TG 26:0_16:0_16:0

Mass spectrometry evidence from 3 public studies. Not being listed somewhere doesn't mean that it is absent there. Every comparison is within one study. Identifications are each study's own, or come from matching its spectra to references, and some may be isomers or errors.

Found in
- skeletal muscle (Danio rerio)  1 study
- superior frontal grey matter (Homo sapiens)  1 study
- superior frontal white matter (Homo sapiens)  1 study
- superior parietal grey matter (Homo sapiens)  1 study
- superior parietal white matter (Homo sapiens)  1 study
- MIA PaCa-2 cells (Homo sapiens)  1 study